**At1g55840 At1g55840/F14J16_2 in Arabidopsis thaliana**

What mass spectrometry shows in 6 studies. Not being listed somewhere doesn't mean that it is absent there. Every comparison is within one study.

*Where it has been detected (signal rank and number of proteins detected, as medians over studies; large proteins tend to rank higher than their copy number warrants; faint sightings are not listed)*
• seedling [no. 2700 of 6000 (4 studies, 420 to 3100)]
• whole plant [no. 3900 of 10000 (1 study)]

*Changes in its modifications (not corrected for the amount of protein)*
• K10 ubiquitination (K-ε-GG) (AT1G55840): dexamethasone (10 µM, 6 h, VND7 induction) vs mock, in VND7-VP16-GR line, in 10-day-old Arabidopsis thaliana seedlings: 1.8x higher (n=4)